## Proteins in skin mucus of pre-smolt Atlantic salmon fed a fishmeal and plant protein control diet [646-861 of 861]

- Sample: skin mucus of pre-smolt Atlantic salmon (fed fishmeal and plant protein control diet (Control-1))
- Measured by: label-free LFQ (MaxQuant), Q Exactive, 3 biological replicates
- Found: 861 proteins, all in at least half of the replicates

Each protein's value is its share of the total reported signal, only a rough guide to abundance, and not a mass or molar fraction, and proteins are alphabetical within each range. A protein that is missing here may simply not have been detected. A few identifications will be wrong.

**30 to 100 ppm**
id	protein name
5NT1A	Cytosolic 5-nucleotidase 1A
A0A1S3KWH2	
A0A1S3LC58	
A0A1S3LFS7	
A0A1S3LG91	
A0A1S3MIW8	
A0A1S3MTJ6	
A0A1S3MXK4	
A0A1S3NJ32	
A0A1S3NSZ4	
A0A1S3QBW3	
A0A1S3QCY2	
A0A1S3QDJ5	
A0A1S3QEA4	
A0A1S3QKE9	
A0A1S3QN54	
A0A1S3QPB6	
A0A1S3QVP8	
A0A1S3R0L0	
A0A1S3RC15	
A0A1S3RX87	
A0A1S3S0U6	
A0A1S3S1C0	
A0A1S3SC45	
A0A1S3SCN7	
acp1	Low molecular weight phosphotyrosine protein phosphatase
ADHX	S-(hydroxymethyl)glutathione dehydrogenase
aimp1	Aminoacyl tRNA synthase complex-interacting multifunctional protein 1 isoform X2
AK1A1	alcohol dehydrogenase (NADP(+))
apex1	exodeoxyribonuclease III
apoda.1	Apolipoprotein D
ATOX1	Copper transport protein ATOX1
ATPA	ATP synthase subunit alpha
BCAT1	Branched-chain-amino-acid aminotransferase
BT3L4	Transcription factor BTF3
btf3	Transcription factor BTF3
canx	Calnexin
CHM1B	Charged multivesicular body protein 1b
CHMP5	Charged multivesicular body protein 5
COPG2	Coatomer subunit gamma
cp	ferroxidase
cpne3	Copine-3
CX6B1	Cytochrome c oxidase subunit
dffa	DNAation factor subunit alpha isoform X1
DHPR	Dihydropteridine reductase
DPP3	Dipeptidyl peptidase 3
dync1h1	Cytoplasmic dynein 1 heavy chain 1
dynlrb2	Dynein light chain roadblock
ECHB	Trifunctional enzyme subunit beta, mitochondrial
EIF3I	Eukaryotic translation initiation factor 3 subunit I
eif4a3	Eukaryotic initiation factor 4A-III
erp44	Endoplasmic reticulum resident protein 44
ESTD	S-formylglutathione hydrolase
ETFA	Electron transfer flavoprotein subunit alpha
FUBP3	Far upstream element-binding protein 3
gdi2	Rab GDP dissociation inhibitor
GLYM	Serine hydroxymethyltransferase
HEXB	Beta-hexosaminidase
HMGT	High mobility group-T protein
hn1	HN1 protein
HNRPK	Heterogeneous nuclear ribonucleoprotein K
ical	Calpastatin
IPYR	inorganic diphosphatase
IREB1	Cytoplasmic aconitate hydratase
KAD	Adenylate kinase isoenzyme 1
LIPO	Lipocalin
LOC100136498	Macrophage migration inhibitory factor
LOC100196681	Far upstream element-binding protein 3 isoform X6
LOC106561907	Src substrate cortactin-like isoform X2
LOC106562157	IST1 homolog
LOC106563285	Ras-related protein Rab-14 isoform X2
LOC106563584	Ribosomal protein S6 kinase
LOC106565806	Cytochrome b-c1 complex subunit 1, mitochondrial
LOC106565886	Heterochromatin protein 1-binding protein 3
LOC106566777	cAMP-dependent protein kinase type II-alpha regulatory subunit
LOC106567055	Proliferation-associated protein 2G4
LOC106567354	Serine--tRNA ligase, cytoplasmic
LOC106567502	Septin
LOC106567791	Moesin isoform X1
LOC106567986	Drebrin-like protein B
LOC106568136	Serine/threonine-protein phosphatase
LOC106571140	Papilin-like
LOC106571414	Vacuolar protein sorting-associated protein VTA1 homolog
LOC106571586	Heterogeneous nuclear ribonucleoprotein U
LOC106572119	Syntenin-1
LOC106572350	Cingulin-like protein 1
LOC106572524	Citrate synthase
LOC106573061	CUGBP Elav-like family member 2 isoform X10
LOC106573542	Scaffold attachment factor B2 isoform X2
LOC106576198	Inter-alpha-trypsin inhibitor heavy chain H2
LOC106581121	Fucolectin-6 isoform X2
LOC106581456	GMP synthase [glutamine-hydrolyzing]
LOC106581902	ATP synthase peripheral stalk subunit F6, mitochondrial
LOC106582715	Plakophilin-1
LOC106582936	Inter-alpha-trypsin inhibitor heavy chain H3
LOC106584548	Dihydrolipoyl dehydrogenase
LOC106584766	Plakophilin-3 isoform X1
LOC106585073	Fumarylacetoacetate hydrolase domain-containing protein 2-like isoform X2
LOC106585265	S-adenosylmethionine synthase
LOC106585643	Beta-2-glycoprotein 1
LOC106586631	carbonyl reductase (NADPH)
LOC106587025	2-oxoglutarate dehydrogenase complex component E1
LOC106587593	Neuroblast differentiation-associated protein AHNAK
LOC106587985	NAD(P)H dehydrogenase [quinone] 1
LOC106588334	Acidic leucine-rich nuclear phosphoprotein 32 family member
LOC106588338	Proteasome subunit beta
LOC106588419	Carcinoembryonic antigen-related cell adhesion molecule 2
LOC106589410	Protein phosphatase 1B
LOC106590040	Kinesin-like protein
LOC106599166	Aspartyl/asparaginyl beta-hydroxylase isoform X4
LOC106600847	Oxysterol-binding protein
LOC106603145	Peroxiredoxin-5
LOC106603853	Heat shock 70 kDa protein 4
LOC106603926	Heterogeneous nuclear ribonucleoprotein A/B isoform X2
LOC106604689	Eukaryotic translation initiation factor 3 subunit A
LOC106605301	Uncharacterized protein LOC106605301
LOC106605686	Apolipoprotein C-II
LOC106606436	Pyrroline-5-carboxylate reductase
LOC106607014	Envoplakin
LOC106607160	Aconitate hydratase, mitochondrial
LOC106608573	Non-selective voltage-gated ion channel VDAC2
LOC106611334	Trifunctional enzyme subunit alpha, mitochondrial
LOC106611381	Calpain-1 catalytic subunit
LOC106611740	START domain-containing protein 10
LOC106612133	Heterogeneous nuclear ribonucleoprotein H isoform X2
LOC106612481	Coatomer subunit delta
LOC106612652	Bleomycin hydrolase
LOC106613492	26S proteasome non-ATPase regulatory subunit 1
LYSC2	lysozyme
M2OM	Mitochondrial 2-oxoglutarate/malate carrier protein
MEPD	Thimet oligopeptidase
ncoa5	Nuclear receptor coactivator 5 isoform X6
NUDT5	ADP-sugar pyrophosphatase
nudt9	ADP-ribose pyrophosphatase, mitochondrial
OLA1	Obg-like ATPase 1
OSTF1	Osteoclast-stimulating factor 1
paics	Multifunctional protein ADE2 isoform X2
pak2	non-specific serine/threonine protein kinase
pbp	Phosphatidylethanolamine binding protein
PCNA	DNA sliding clamp PCNA
PGAM1	Phosphoglycerate mutase
PPID	Peptidyl-prolyl cis-trans isomerase D
ppp1cc	Serine/threonine-protein phosphatase
proc	Vitamin K-dependent protein C
PRPS2	Ribose-phosphate pyrophosphokinase 2
prrc1	Protein PRRC1
PRS10	26S proteasome regulatory subunit 10B
PRS4	26S proteasome regulatory subunit 4
PSA2	Proteasome subunit alpha type
PSA6	Proteasome subunit alpha type
PSB1A	Proteasome subunit beta
PSB5	Proteasome subunit beta
PSB6	Proteasome subunit beta
PSD4	26S proteasome non-ATPase regulatory subunit 4
PSMB10	Proteasome subunit beta
PTBP2	Polypyrimidine tract-binding protein 2
RAB1A	Ras-related protein ORAB-1-like
RAB7A	Ras-related protein Rab-7a
RALBB	small monomeric GTPase
renbp	N-acylglucosamine 2-epimerase
RL39	Large ribosomal subunit protein eL39
RPE	Ribulose-phosphate 3-epimerase
rpl6	Large ribosomal subunit protein eL6
RS15	40S ribosomal protein S15
rs26	40S ribosomal protein S26
S22BB	Vesicle-trafficking protein SEC22b-B
SAP	Pulmonary surfactant-associated protein B
SFRS2	Serine/arginine-rich splicing factor 2
SFRS5	Serine/arginine-rich splicing factor 5
SMD2	Small nuclear ribonucleoprotein Sm D2
SPS1	Selenide, water dikinase 1
sptan1	Spectrin alpha chain, non-erythrocytic 1 isoform X7
SSRD	Translocon-associated protein subunit delta
STMN1	Stathmin
sult6b1	Sulfotransferase
SYFB	Phenylalanine--tRNA ligase beta subunit
tes	Testin
THIC	Acetyl-CoA acetyltransferase, cytosolic
TINA1	Gamma-glutamylaminecyclotransferase
TMED9	Transmembrane emp24 domain-containing protein 9
TMOD3	Tropomodulin-2 isoform X1
TPM4	Tropomyosin alpha-4 chain
TPPP3	Tubulin polymerization-promoting protein family member 3
TXD17	Thioredoxin domain-containing protein 17
VATE1	V-type proton ATPase subunit E 1-like
VATG1	V-type proton ATPase subunit G
XPP1	Xaa-Pro aminopeptidase 1

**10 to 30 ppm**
gene	protein
A0A1S3RZA3	
A0A1S3T330	
avil	Advillin
COX5A	Cytochrome c oxidase subunit 5A, mitochondrial
gmppb	mannose-1-phosphate guanylyltransferase
GRAN	Grancalcin
gss	Glutathione synthetase
hk2	Hexokinase-2
ILF3	Interleukin enhancer-binding factor 3 homolog
krt18b	Keratin, type I cytoskeletal 18b
LOC106564830	Complement C3 isoform X1
LOC106567767	Non-POU domain-containing octamer-binding protein isoform X2
LOC106572087	Phospholipid-transporting ATPase
LOC106577215	inorganic diphosphatase
LOC106578012	Urokinase plasminogen activator surface receptor isoform X2
LOC106584355	vesicle-fusing ATPase
LOC106585899	Lysyl oxidase homolog
LOC106586437	Basic leucine zipper and W2 domain-containing protein 1-A
LOC106598722	Protein phosphatase 1A
LOC106607257	116 kDa U5 small nuclear ribonucleoprotein component
LOC106610282	Ras GTPase-activating protein-binding protein 2 isoform X6
LOC106611946	glutamine--fructose-6-phosphate transaminase (isomerizing)
NDRG1	NDRG1
PRDX6	Peroxiredoxin-6
SERPH	Serpin H1
sytl1	Synaptotagmin-like protein 1
TPD53	Tumor protein D53
txnl1	Thioredoxin-like protein 1 isoform X1
zgc:152891	Polyunsaturated fatty acid lipoxygenase ALOX15B isoform X1